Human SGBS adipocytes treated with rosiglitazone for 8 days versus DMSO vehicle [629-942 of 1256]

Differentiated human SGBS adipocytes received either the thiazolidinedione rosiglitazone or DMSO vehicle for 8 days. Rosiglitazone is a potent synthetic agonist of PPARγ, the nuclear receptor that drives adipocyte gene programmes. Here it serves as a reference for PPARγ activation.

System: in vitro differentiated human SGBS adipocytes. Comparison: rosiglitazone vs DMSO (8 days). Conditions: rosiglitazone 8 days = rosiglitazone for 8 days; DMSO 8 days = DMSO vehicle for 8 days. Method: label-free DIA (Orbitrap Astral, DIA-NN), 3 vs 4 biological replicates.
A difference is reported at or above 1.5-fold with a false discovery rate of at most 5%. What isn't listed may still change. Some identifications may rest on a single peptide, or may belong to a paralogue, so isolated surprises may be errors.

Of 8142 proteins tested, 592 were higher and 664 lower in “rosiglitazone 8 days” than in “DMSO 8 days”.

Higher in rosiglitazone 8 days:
gene,protein name,factor,consistent replicates,q
MRPL53,Large ribosomal subunit protein mL53,1.8x,3/3,0.008
PIK3R2,Phosphatidylinositol 3-kinase regulatory subunit beta,1.8x,3/3,0.0001
CDK5RAP1,Mitochondrial tRNA methylthiotransferase CDK5RAP1,1.8x,3/3,0.0004
CYP51A1,Lanosterol 14-alpha demethylase,1.8x,3/3,0.0003
GPT2,Alanine aminotransferase 2,1.8x,3/3,0.0003
SCP2,Sterol carrier protein 2,1.8x,3/3,6e-05
LEPROTL1,Leptin receptor overlapping transcript-like 1,1.8x,3/3,0.03
TBL3,Transducin beta-like protein 3,1.8x,3/3,0.001
ELOVL1,Very long chain fatty acid elongase 1,1.8x,3/3,0.002
YOD1,Ubiquitin thioesterase OTU1,1.8x,3/3,0.002
PLA2G2A,"Phospholipase A2, membrane associated",1.8x,3/3,0.001
GXYLT2,Glucoside xylosyltransferase 2,1.8x,3/3,0.009
IRGQ,Immunity-related GTPase family Q protein,1.8x,3/3,0.001
EHHADH,Peroxisomal bifunctional enzyme,1.7x,3/3,0.0005
FAAP100,Fanconi anemia core complex-associated protein 100,1.7x,3/3,0.003
PRR5,Proline-rich protein 5,1.7x,3/3,0.003
TMCO6,Transmembrane and coiled-coil domain-containing protein 6,1.7x,3/3,0.03
EHD1,EH domain-containing protein 1,1.7x,3/3,4e-05
DICER1,Endoribonuclease Dicer,1.7x,3/3,6e-05
FICD,Protein adenylyltransferase FICD,1.7x,3/3,0.003
METTL17,"Ribosome assembly protein METTL17, mitochondrial",1.7x,3/3,0.03
EDEM2,ER degradation-enhancing alpha-mannosidase-like protein 2,1.7x,3/3,0.0001
PHYH,"Phytanoyl-CoA dioxygenase, peroxisomal",1.7x,3/3,0.0002
POR,NADPH--cytochrome P450 reductase,1.7x,3/3,0.0005
CIAO2A,Cytosolic iron-sulfur assembly component 2A,1.7x,3/3,0.002
MRPL46,Large ribosomal subunit protein mL46,1.7x,3/3,0.0005
HLA-A,"HLA class I histocompatibility antigen, A alpha chain",1.7x,3/3,0.008
OXNAD1,Oxidoreductase NAD-binding domain-containing protein 1,1.7x,3/3,0.0004
HTRA2,"Serine protease HTRA2, mitochondrial",1.7x,3/3,0.0008
TYSND1,Peroxisomal leader peptide-processing protease,1.7x,3/3,0.008
THOC1,THO complex subunit 1,1.7x,3/3,0.02
TMOD1,Tropomodulin-1,1.7x,3/3,0.04
GSDMD,Gasdermin-D,1.7x,3/3,0.001
RAB2B,Ras-related protein Rab-2B,1.7x,3/3,0.0004
GDE1,Glycerophosphodiester phosphodiesterase 1,1.7x,3/3,9e-05
TMEM141,Transmembrane protein 141,1.7x,3/3,0.05
MLX,Max-like protein X,1.7x,3/3,0.004
CELF1,CUGBP Elav-like family member 1,1.7x,3/3,0.0003
TMEM131L,Transmembrane protein 131-like,1.7x,3/3,0.03
KPNA5,Importin subunit alpha-6,1.7x,3/3,0.001
RAB9B,Ras-related protein Rab-9B,1.7x,3/3,0.006
TANC2,Protein TANC2,1.7x,3/3,0.002
AMD1,S-adenosylmethionine decarboxylase proenzyme,1.7x,3/3,0.02
RETSAT,"All-trans-retinol 13,14-reductase",1.7x,3/3,0.001
DNAJC30,"DnaJ homolog subfamily C member 30, mitochondrial",1.7x,3/3,0.02
MOSPD2,Motile sperm domain-containing protein 2,1.7x,3/3,0.0002
FBXL15,F-box/LRR-repeat protein 15,1.7x,3/3,8e-05
GPR180,Integral membrane protein GPR180,1.7x,3/3,0.0002
GEMIN6,Gem-associated protein 6,1.7x,3/3,0.04
DUSP6,Dual specificity protein phosphatase 6,1.7x,3/3,0.003
HGH1,Protein HGH1 homolog,1.7x,3/3,0.03
C9orf72,Guanine nucleotide exchange factor C9orf72,1.7x,3/3,0.01
SLC25A22,Mitochondrial glutamate carrier 1,1.7x,3/3,0.0002
HACD2,Very-long-chain (3R)-3-hydroxyacyl-CoA dehydratase 2,1.7x,3/3,0.0006
UQCC6,Ubiquinol-cytochrome c reductase complex assembly factor 6,1.7x,3/3,0.009
TUB,Tubby protein homolog,1.7x,3/3,0.02
TRMT61A,tRNA (adenine(58)-N(1))-methyltransferase catalytic subunit TRMT61A,1.7x,3/3,0.01
QKI,KH domain-containing RNA-binding protein QKI,1.7x,3/3,0.0005
RFNG,"Beta-1,3-N-acetylglucosaminyltransferase radical fringe",1.7x,3/3,0.03
THOC2,THO complex subunit 2,1.7x,3/3,0.002
STEAP1,STEAP1 protein,1.7x,3/3,0.02
ELP2,Elongator complex protein 2,1.7x,3/3,0.0009
ISOC1,Isochorismatase domain-containing protein 1,1.7x,3/3,0.0002
SMIM12,Small integral membrane protein 12,1.7x,3/3,0.009
KLHDC8B,Kelch domain-containing protein 8B,1.7x,3/3,0.001
STOML1,Stomatin-like protein 1,1.7x,3/3,0.0005
TRIM44,Tripartite motif-containing protein 44,1.7x,3/3,0.03
TRMT2B,tRNA (uracil-5-)-methyltransferase homolog B,1.7x,3/3,0.001
GRAMD2B,GRAM domain-containing protein 2B,1.7x,3/3,0.002
ACADVL,"Very long-chain specific acyl-CoA dehydrogenase, mitochondrial",1.7x,3/3,5e-05
NUDT7,Peroxisomal coenzyme A diphosphatase NUDT7,1.7x,3/3,0.0003
SLC25A20,Mitochondrial carnitine/acylcarnitine carrier protein,1.7x,3/3,3e-05
ACAD8,"Isobutyryl-CoA dehydrogenase, mitochondrial",1.7x,3/3,0.0002
FOXRED1,FAD-dependent oxidoreductase domain-containing protein 1,1.7x,3/3,0.0002
ZBTB21,Zinc finger and BTB domain-containing protein 21,1.7x,3/3,0.04
DDHD1,Phospholipase DDHD1,1.7x,3/3,0.0007
NAPRT,Nicotinate phosphoribosyltransferase,1.7x,3/3,0.0003
SDHD,"Succinate dehydrogenase [ubiquinone] cytochrome b small subunit, mitochondrial",1.7x,3/3,0.0006
MIEF1,Mitochondrial dynamics protein MIEF1,1.7x,3/3,0.001
GALT,Galactose-1-phosphate uridylyltransferase,1.7x,3/3,0.001
ROMO1,Reactive oxygen species modulator 1,1.7x,3/3,0.02
SRD5A3,Polyprenal reductase,1.7x,3/3,0.04
ALDH5A1,"Succinate-semialdehyde dehydrogenase, mitochondrial",1.7x,3/3,0.0002
PEX14,Peroxisomal membrane protein PEX14,1.7x,3/3,4e-05
FBXO9,F-box only protein 9,1.7x,3/3,0.0002
GFPT1,Glutamine--fructose-6-phosphate aminotransferase [isomerizing] 1,1.7x,3/3,4e-05
HIRA,Protein HIRA,1.7x,3/3,0.02
ITGA1,Integrin alpha-1,1.7x,3/3,0.0002
MMP15,Matrix metalloproteinase-15,1.7x,3/3,0.001
TAB3,TGF-beta-activated kinase 1 and MAP3K7-binding protein 3,1.7x,3/3,0.01
POLRMT,"DNA-directed RNA polymerase, mitochondrial",1.7x,3/3,0.0006
NDUFAF3,NADH dehydrogenase [ubiquinone] 1 alpha subcomplex assembly factor 3,1.7x,3/3,0.003
FKBP1A,Peptidyl-prolyl cis-trans isomerase FKBP1A,1.7x,3/3,0.02
EFNB1,Ephrin-B1,1.6x,3/3,0.0005
BPNT2,"Golgi-resident adenosine 3',5'-bisphosphate 3'-phosphatase",1.6x,3/3,0.0004
PAFAH2,"Platelet-activating factor acetylhydrolase 2, cytoplasmic",1.6x,3/3,0.001
NDUFAF2,NADH dehydrogenase [ubiquinone] 1 alpha subcomplex assembly factor 2,1.6x,3/3,0.0004
LIPE,Hormone-sensitive lipase,1.6x,3/3,0.001
PEX16,Peroxisomal membrane protein PEX16,1.6x,3/3,0.004
THEMIS2,Protein THEMIS2,1.6x,3/3,0.02
POLR1F,DNA-directed RNA polymerase I subunit RPA43,1.6x,3/3,0.02
RIOX2,Ribosomal oxygenase 2,1.6x,3/3,0.004
MGLL,Monoglyceride lipase,1.6x,3/3,0.01
SLC16A7,Monocarboxylate transporter 2,1.6x,3/3,0.0002
SLC27A1,Long-chain fatty acid transport protein 1,1.6x,3/3,0.0008
NIT1,Deaminated glutathione amidase,1.6x,3/3,0.0003
AK4,"Adenylate kinase 4, mitochondrial",1.6x,3/3,0.007
GNB1L,Guanine nucleotide-binding protein subunit beta-like protein 1,1.6x,3/3,0.0007
NSDHL,"Sterol-4-alpha-carboxylate 3-dehydrogenase, decarboxylating",1.6x,3/3,0.0005
UBE2V2,Ubiquitin-conjugating enzyme E2 variant 2,1.6x,3/3,0.006
PTGFRN,Prostaglandin F2 receptor negative regulator,1.6x,3/3,3e-05
CHPT1,Cholinephosphotransferase 1,1.6x,3/3,0.005
PEX19,Peroxisomal biogenesis factor 19,1.6x,3/3,0.02
TMEM242,Transmembrane protein 242,1.6x,3/3,0.05
MYEF2,Myelin expression factor 2,1.6x,3/3,0.0004
NQO2,Ribosyldihydronicotinamide dehydrogenase [quinone],1.6x,3/3,0.0004
ADSS1,Adenylosuccinate synthetase isozyme 1,1.6x,3/3,0.002
TMEM208,Transmembrane protein 208,1.6x,3/3,0.002
NOP2,28S rRNA (cytosine(4447)-C(5))-methyltransferase,1.6x,3/3,0.0005
MT-ND2,NADH-ubiquinone oxidoreductase chain 2,1.6x,3/3,0.004
PAM16,Mitochondrial import inner membrane translocase subunit TIM16,1.6x,3/3,0.001
DHCR7,7-dehydrocholesterol reductase,1.6x,3/3,0.001
SEC61A2,Protein transport protein Sec61 subunit alpha isoform 2,1.6x,3/3,0.02
UQCRB,Cytochrome b-c1 complex subunit 7,1.6x,3/3,0.0006
WDR36,WD repeat-containing protein 36,1.6x,3/3,0.0007
SLC25A32,Solute carrier family 25 member 32,1.6x,3/3,0.006
NCOA4,Nuclear receptor coactivator 4,1.6x,3/3,0.003
CISD3,"CDGSH iron-sulfur domain-containing protein 3, mitochondrial",1.6x,3/3,0.001
SLC25A25,Mitochondrial adenyl nucleotide antiporter SLC25A25,1.6x,3/3,0.007
RPS19BP1,Active regulator of SIRT1,1.6x,3/3,0.02
HSCB,Iron-sulfur cluster co-chaperone protein HscB,1.6x,3/3,0.002
TMEM120A,Transmembrane protein 120A,1.6x,3/3,0.0007
RNF126,E3 ubiquitin-protein ligase RNF126,1.6x,3/3,0.007
CCND3,G1/S-specific cyclin-D3,1.6x,3/3,0.04
CIAO1,Probable cytosolic iron-sulfur protein assembly protein CIAO1,1.6x,3/3,0.002
OLAH,"S-acyl fatty acid synthase thioesterase, medium chain",1.6x,3/3,0.005
ILRUN,Protein ILRUN,1.6x,3/3,0.001
ECHDC2,"Enoyl-CoA hydratase domain-containing protein 2, mitochondrial",1.6x,3/3,0.003
OSGIN1,Oxidative stress-induced growth inhibitor 1,1.6x,3/3,0.04
SDHA,"Succinate dehydrogenase [ubiquinone] flavoprotein subunit, mitochondrial",1.6x,3/3,0.003
YARS2,"Tyrosine--tRNA ligase, mitochondrial",1.6x,3/3,0.004
MAPK11,Mitogen-activated protein kinase 11,1.6x,3/3,0.004
COA6,Cytochrome c oxidase assembly factor 6 homolog,1.6x,3/3,0.007
ELP3,Elongator complex protein 3,1.6x,3/3,0.0003
ZFR,Zinc finger RNA-binding protein,1.6x,3/3,0.003
MMP24OS,Protein MMP24OS,1.6x,3/3,0.01
JMY,Junction-mediating and -regulatory protein,1.6x,3/3,0.02
PRKAR1B,cAMP-dependent protein kinase type I-beta regulatory subunit,1.6x,3/3,0.01
ATG4B,Cysteine protease ATG4B,1.6x,3/3,0.004
AGPAT2,1-acyl-sn-glycerol-3-phosphate acyltransferase beta,1.6x,3/3,0.001
ATP6AP2,Renin receptor,1.6x,3/3,0.0005
RABIF,Guanine nucleotide exchange factor MSS4,1.6x,3/3,0.02
B2M,Beta-2-microglobulin,1.6x,3/3,0.0007
FHIP2B,FHF complex subunit HOOK-interacting protein 2B,1.6x,3/3,0.007
PDP2,"[Pyruvate dehydrogenase [acetyl-transferring]]-phosphatase 2, mitochondrial",1.6x,3/3,0.0009
TTC39B,Tetratricopeptide repeat protein 39B,1.6x,3/3,0.0007
ADIPOR2,Adiponectin receptor protein 2,1.6x,3/3,0.0002

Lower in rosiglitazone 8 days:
gene,protein,factor,consistent replicates,q
NXN,Nucleoredoxin,1.8x,3/3,0.002
STAT6,Signal transducer and activator of transcription 6,1.8x,3/3,8e-05
SYBU,Syntabulin,1.8x,3/3,0.01
PLPP3,Phospholipid phosphatase 3,1.8x,3/3,0.03
PSAP,Prosaposin,1.8x,3/3,0.0002
TPST1,Protein-tyrosine sulfotransferase 1,1.8x,3/3,0.04
IFITM3,Interferon-induced transmembrane protein 3,1.8x,3/3,0.005
GPC1,Glypican-1,1.8x,3/3,7e-05
AMOTL2,Angiomotin-like protein 2,1.8x,3/3,0.006
TMEM38A,Trimeric intracellular cation channel type A,1.8x,3/3,0.002
MTCL1,Microtubule cross-linking factor 1,1.8x,3/3,0.001
PRODH,"Proline dehydrogenase 1, mitochondrial",1.8x,3/3,0.02
LIPA,Lysosomal acid lipase/cholesteryl ester hydrolase,1.8x,3/3,0.0004
COL6A2,Collagen alpha-2(VI) chain,1.8x,3/3,0.0004
CD59,CD59 glycoprotein,1.8x,3/3,0.005
FKBP9,Peptidyl-prolyl cis-trans isomerase FKBP9,1.8x,3/3,0.01
ADH1B,All-trans-retinol dehydrogenase [NAD(+)] ADH1B,1.8x,3/3,0.001
SIRPA,Tyrosine-protein phosphatase non-receptor type substrate 1,1.8x,3/3,0.0002
OGA,Protein O-GlcNAcase,1.8x,3/3,0.0006
PRXL2C,Peroxiredoxin-like 2C,1.8x,3/3,0.01
DMPK,Myotonin-protein kinase,1.8x,3/3,0.008
CLIP2,CAP-Gly domain-containing linker protein 2,1.8x,3/3,0.0003
MCM7,DNA replication licensing factor MCM7,1.8x,3/3,0.002
HDGFL2,Hepatoma-derived growth factor-related protein 2,1.8x,3/3,0.0004
KIAA0408,Uncharacterized protein KIAA0408,1.7x,3/3,0.0007
SDC4,Syndecan-4,1.7x,3/3,0.02
ARMC9,LisH domain-containing protein ARMC9,1.7x,2/2,0.01
PIP4P2,"Type 2 phosphatidylinositol 4,5-bisphosphate 4-phosphatase",1.7x,3/3,0.0005
CKB,Creatine kinase B-type,1.7x,3/3,0.0001
TNFRSF12A,Tumor necrosis factor receptor superfamily member 12A,1.7x,3/3,0.01
VWA5A,von Willebrand factor A domain-containing protein 5A,1.7x,3/3,4e-05
ACE,Angiotensin-converting enzyme,1.7x,3/3,0.04
KCNAB2,Voltage-gated potassium channel subunit beta-2,1.7x,3/3,0.03
TBCB,Tubulin-folding cofactor B,1.7x,3/3,0.0002
CAP2,Adenylyl cyclase-associated protein 2,1.7x,3/3,4e-05
PXK,PX domain-containing protein kinase-like protein,1.7x,3/3,0.001
P4HA2,Prolyl 4-hydroxylase subunit alpha-2,1.7x,3/3,0.0001
PEA15,Astrocytic phosphoprotein PEA-15,1.7x,3/3,0.004
CD81,CD81 antigen,1.7x,3/3,0.0003
PPIC,Peptidyl-prolyl cis-trans isomerase C,1.7x,3/3,0.004
FKBP5,Peptidyl-prolyl cis-trans isomerase FKBP5,1.7x,3/3,0.002
DGKA,Diacylglycerol kinase alpha,1.7x,3/3,0.001
APOD,Apolipoprotein D,1.7x,3/3,0.03
EHD2,EH domain-containing protein 2,1.7x,3/3,0.0005
SGCB,Beta-sarcoglycan,1.7x,3/3,0.0002
SGCD,Delta-sarcoglycan,1.7x,3/3,0.0002
MYADM,Myeloid-associated differentiation marker,1.7x,3/3,0.01
MARCKS,Myristoylated alanine-rich C-kinase substrate,1.7x,3/3,0.0005
NECTIN1,Nectin-1,1.7x,3/3,0.01
SVBP,Small vasohibin-binding protein,1.7x,3/3,0.008
COL8A1,Collagen alpha-1(VIII) chain,1.7x,3/3,0.008
SEPTIN5,Septin-5,1.7x,3/3,0.0006
DPYSL2,Dihydropyrimidinase-related protein 2,1.7x,3/3,4e-05
ACVRL1,Activin receptor type-1-like,1.7x,3/3,0.04
MFSD11,UNC93-like protein MFSD11,1.7x,3/3,0.004
SSH3,Protein phosphatase Slingshot homolog 3,1.7x,3/3,0.0002
PPP1R9B,Neurabin-2,1.7x,3/3,0.0007
PCBP4,Poly(rC)-binding protein 4,1.7x,2/2,0.05
PAN2,PAN2-PAN3 deadenylation complex catalytic subunit PAN2,1.7x,3/3,0.008
CAPN2,Calpain-2 catalytic subunit,1.7x,3/3,6e-05
LOX,Protein-lysine 6-oxidase,1.7x,3/3,0.02
SLIT2,Slit homolog 2 protein,1.7x,3/3,0.03
DPP4,Dipeptidyl peptidase 4,1.7x,3/3,0.0006
SLC9A1,Sodium/hydrogen exchanger 1,1.7x,3/3,0.0003
P3H4,Endoplasmic reticulum protein SC65,1.7x,3/3,0.003
TCP11L1,T-complex protein 11-like protein 1,1.7x,3/3,0.002
RASA3,Ras GTPase-activating protein 3,1.7x,3/3,0.0005
SERPINB9,Serpin B9,1.7x,3/3,0.0001
TES,Testin,1.7x,3/3,0.0009
LPAR1,Lysophosphatidic acid receptor 1,1.7x,3/3,0.008
SAMD4A,Protein Smaug homolog 1,1.7x,3/3,0.007
CDH11,Cadherin-11,1.7x,3/3,0.01
MAP1B,Microtubule-associated protein 1B,1.7x,3/3,0.0005
HNMT,Histamine N-methyltransferase,1.7x,3/3,6e-05
IRS1,Insulin receptor substrate 1,1.7x,3/3,0.001
ITPR1,"Inositol 1,4,5-trisphosphate-gated calcium channel ITPR1",1.7x,3/3,7e-05
TMEM43,Transmembrane protein 43,1.7x,3/3,0.0001
PFKM,"ATP-dependent 6-phosphofructokinase, muscle type",1.7x,3/3,0.0001
EFS,Embryonal Fyn-associated substrate,1.7x,3/3,0.0009
NQO1,NAD(P)H dehydrogenase [quinone] 1,1.7x,3/3,6e-05
COL14A1,Collagen alpha-1(XIV) chain,1.7x,3/3,0.004
AGFG2,Arf-GAP domain and FG repeat-containing protein 2,1.7x,3/3,0.0004
NACC2,Nucleus accumbens-associated protein 2,1.7x,3/3,0.05
CD248,Endosialin,1.7x,3/3,0.001
OAT,"Ornithine aminotransferase, mitochondrial",1.7x,3/3,7e-05
CD47,Leukocyte surface antigen CD47,1.7x,3/3,0.001
GFAP,Glial fibrillary acidic protein,1.7x,3/3,0.0004
EPHA2,Ephrin type-A receptor 2,1.7x,3/3,0.03
MAP7D1,MAP7 domain-containing protein 1,1.7x,3/3,0.0002
GSN,Gelsolin,1.7x,3/3,0.002
PYGM,"Glycogen phosphorylase, muscle form",1.7x,3/3,5e-05
GNG2,Guanine nucleotide-binding protein G(I)/G(S)/G(O) subunit gamma-2,1.7x,3/3,0.001
MICALL1,MICAL-like protein 1,1.7x,3/3,0.0005
EPHX2,Bifunctional epoxide hydrolase 2,1.7x,3/3,5e-05
RIN1,Ras and Rab interactor 1,1.7x,3/3,0.02
SYDE1,Rho GTPase-activating protein SYDE1,1.7x,3/3,0.02
CORO2B,Coronin-2B,1.7x,3/3,0.02
DNAJB4,DnaJ homolog subfamily B member 4,1.7x,3/3,0.005
PDE1C,"Dual specificity calcium/calmodulin-dependent 3',5'-cyclic nucleotide phosphodiesterase 1C",1.7x,3/3,0.004
ENG,Endoglin,1.7x,3/3,0.0003
ALCAM,CD166 antigen,1.7x,3/3,0.001
PLD2,Phospholipase D2,1.7x,3/3,0.02
PARD3B,Partitioning defective 3 homolog B,1.7x,3/3,0.01
PALM,Paralemmin-1,1.7x,3/3,0.006
LIN7A,Protein lin-7 homolog A,1.7x,3/3,0.004
ASMTL,Probable bifunctional dTTP/UTP pyrophosphatase/methyltransferase protein,1.7x,3/3,0.0007
PALS1,Protein PALS1,1.7x,3/3,0.0003
MRGPRF,Mas-related G-protein coupled receptor member F,1.7x,3/3,0.009
JUP,Junction plakoglobin,1.7x,3/3,0.0003
MCM3,DNA replication licensing factor MCM3,1.7x,3/3,0.009
PTK7,Inactive tyrosine-protein kinase 7,1.7x,3/3,0.005
MAST3,Microtubule-associated serine/threonine-protein kinase 3,1.7x,3/3,0.002
FBXO30,F-box only protein 30,1.7x,3/3,0.01
BDH2,Dehydrogenase/reductase SDR family member 6,1.7x,3/3,5e-05
CDR2L,Cerebellar degeneration-related protein 2-like,1.7x,3/3,0.004
P3H3,Prolyl 3-hydroxylase 3,1.7x,3/3,0.0007
MCM2,DNA replication licensing factor MCM2,1.7x,3/3,0.001
RGL1,Ral guanine nucleotide dissociation stimulator-like 1,1.7x,3/3,0.02
MAN1A1,"Mannosyl-oligosaccharide 1,2-alpha-mannosidase IA",1.7x,3/3,0.0002
USP12,Ubiquitin carboxyl-terminal hydrolase 12,1.7x,3/3,0.03
ZDHHC5,Palmitoyltransferase ZDHHC5,1.7x,3/3,0.001
GLT8D1,Glycosyltransferase 8 domain-containing protein 1,1.7x,3/3,0.004
NNMT,Nicotinamide N-methyltransferase,1.7x,3/3,0.03
BST1,ADP-ribosyl cyclase/cyclic ADP-ribose hydrolase 2,1.7x,3/3,0.009
RALGPS2,Ras-specific guanine nucleotide-releasing factor RalGPS2,1.7x,3/3,0.02
PRUNE2,Protein prune homolog 2,1.7x,3/3,0.0001
SETD7,Histone-lysine N-methyltransferase SETD7,1.7x,3/3,0.0005
MMP14,Matrix metalloproteinase-14,1.7x,3/3,0.009
LARP6,La-related protein 6,1.7x,3/3,0.0004
TRIM32,E3 ubiquitin-protein ligase TRIM32,1.7x,3/3,0.0002
PDCL,Phosducin-like protein,1.6x,3/3,0.0005
PPFIBP1,Liprin-beta-1,1.6x,3/3,0.001
HSD3B7,3 beta-hydroxysteroid dehydrogenase type 7,1.6x,3/3,0.0002
TLR3,Toll-like receptor 3,1.6x,3/3,0.002
STING1,Stimulator of interferon genes protein,1.6x,3/3,0.01
TUBB,Tubulin beta chain,1.6x,3/3,0.0002
TGFBR3,Transforming growth factor beta receptor type 3,1.6x,3/3,0.04
FLRT2,Leucine-rich repeat transmembrane protein FLRT2,1.6x,3/3,0.03
ITGA3,Integrin alpha-3,1.6x,3/3,0.007
MMP2,72 kDa type IV collagenase,1.6x,3/3,0.002
FZD8,Frizzled-8,1.6x,3/3,0.03
CES1P1,Putative inactive carboxylesterase 4,1.6x,3/3,0.0004
GNAI2,Guanine nucleotide-binding protein G(i) subunit alpha-2,1.6x,3/3,0.0004
PRSS23,Serine protease 23,1.6x,3/3,0.03
SPTBN2,"Spectrin beta chain, non-erythrocytic 2",1.6x,3/3,0.05
LLGL1,Lethal(2) giant larvae protein homolog 1,1.6x,3/3,0.0003
RNF26,E3 ubiquitin-protein ligase RNF26,1.6x,3/3,0.02
FAM114A1,Protein NOXP20,1.6x,3/3,0.0006
CDC42BPA,Serine/threonine-protein kinase MRCK alpha,1.6x,3/3,0.0002
EEF2K,Eukaryotic elongation factor 2 kinase,1.6x,3/3,0.03
SERPINE2,Glia-derived nexin,1.6x,3/3,0.001
TRIP6,Thyroid receptor-interacting protein 6,1.6x,3/3,0.0003
WDR54,WD repeat-containing protein 54,1.6x,3/3,0.02
CDH2,Cadherin-2,1.6x,3/3,9e-05
PXN,Paxillin,1.6x,3/3,0.002
GAPDH,Glyceraldehyde-3-phosphate dehydrogenase,1.6x,3/3,0.0004
FRMD8,FERM domain-containing protein 8,1.6x,3/3,0.0004